GGH Folate gamma-glutamyl hydrolase, Canis lupus

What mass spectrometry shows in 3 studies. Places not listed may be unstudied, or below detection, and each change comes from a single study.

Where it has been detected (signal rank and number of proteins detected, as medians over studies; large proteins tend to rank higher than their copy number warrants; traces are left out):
endothelial colony-forming cells | #1700 of 7200 (1 study)

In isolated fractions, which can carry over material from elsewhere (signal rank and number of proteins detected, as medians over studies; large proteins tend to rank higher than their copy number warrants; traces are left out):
dog uterine stromal cells, extracellular vesicles | #510 of 2200 (1 study)
cecum, mucus | #680 of 2700 (1 study)
distal colon, mucus | #810 of 3600 (1 study)